## Proteins co-purifying with a FLAG-tagged PPM1D C-terminal fragment from MG132-treated human HEK293T cells

PPM1D (also called WIP1) is a Ser/Thr phosphatase that dampens p53 signalling and acts as an oncogenic driver in several cancers. Its C-terminal region targets it for rapid proteasomal degradation that does not need ubiquitin. Here HEK293T cells stably expressing a FLAG-tagged C-terminal fragment of PPM1D, and control cells lacking the construct, were treated with the proteasome inhibitor MG132 to stabilise the fragment. Anti-FLAG immunoprecipitates from the two were then compared by label-free mass spectrometry.

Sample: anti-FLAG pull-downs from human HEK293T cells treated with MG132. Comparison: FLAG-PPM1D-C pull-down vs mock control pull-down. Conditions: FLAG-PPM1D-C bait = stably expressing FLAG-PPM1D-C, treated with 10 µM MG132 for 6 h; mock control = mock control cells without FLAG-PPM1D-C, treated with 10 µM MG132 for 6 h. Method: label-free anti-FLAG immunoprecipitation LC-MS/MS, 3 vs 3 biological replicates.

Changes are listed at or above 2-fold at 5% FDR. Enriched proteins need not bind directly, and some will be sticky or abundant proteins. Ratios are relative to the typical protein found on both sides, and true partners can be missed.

Of 1631 proteins compared, 31 were enriched.

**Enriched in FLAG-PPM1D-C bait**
gene	protein	fold	same_direction_in
PPM1D	Protein phosphatase 1D	600-fold	3/3
HSPA5	Endoplasmic reticulum chaperone BiP	20-fold	3/3
GTF2B	Transcription initiation factor IIB	13-fold	3/3
HSPA9	Stress-70 protein, mitochondrial	10-fold	3/3
HSPA6	Heat shock 70 kDa protein 6	9.8-fold	3/3
HSPA1A	Heat shock 70 kDa protein 1A	7.7-fold	3/3
RPL36A	Large ribosomal subunit protein eL42	6.9-fold	3/3
HSPA8	Heat shock cognate 71 kDa protein	6.9-fold	3/3
GNB2	Guanine nucleotide-binding protein G(I)/G(S)/G(T) subunit beta-2	6.3-fold	3/3
RPL21	Large ribosomal subunit protein eL21	6.1-fold	3/3
VBP1	Prefoldin subunit 3	6.1-fold	3/3
LRPPRC	Leucine-rich PPR motif-containing protein, mitochondrial	4.5-fold	3/3
RPL32	Large ribosomal subunit protein eL32	4.3-fold	3/3
RPL35	Large ribosomal subunit protein uL29	4-fold	3/3
RPL18A	Large ribosomal subunit protein eL20	4-fold	3/3
RPL31	Large ribosomal subunit protein eL31	3.6-fold	3/3
RPL4	Large ribosomal subunit protein uL4	3.6-fold	3/3
RPL14	Large ribosomal subunit protein eL14	3.4-fold	3/3
RPL28	Large ribosomal subunit protein eL28	3.2-fold	3/3
H1-10	Histone H1.10	3.1-fold	3/3
RPL6	Large ribosomal subunit protein eL6	3.1-fold	3/3
RPL13A	Large ribosomal subunit protein uL13	3.1-fold	3/3
RPL3	Large ribosomal subunit protein uL3	2.9-fold	3/3
SUGT1	Protein SGT1 homolog	2.9-fold	3/3
RPL27A	Large ribosomal subunit protein uL15	2.8-fold	3/3
PPP6R3	Serine/threonine-protein phosphatase 6 regulatory subunit 3	2.5-fold	3/3
RPL29	Large ribosomal subunit protein eL29	2.4-fold	3/3
RPL15	Large ribosomal subunit protein eL15	2.3-fold	3/3
RPL5	Large ribosomal subunit protein uL18	2.1-fold	3/3
RPL7A	Large ribosomal subunit protein eL8	2-fold	3/3
RPL26	Large ribosomal subunit protein uL24	2-fold	3/3

Besides the bait itself, the most enriched partners are Hsp70-family chaperones (HSPA5, HSPA9, HSPA6, HSPA1A, HSPA8) and the transcription factor GTF2B; the prefoldin subunit VBP1 and the co-chaperone SUGT1 are also enriched. The chaperones fit engagement of an overexpressed, degradation-prone fragment while the proteasome is blocked. Many large ribosomal subunit proteins also co-purify; these are frequent in affinity purifications and may reflect nascent chains or non-specific binding rather than a direct interaction.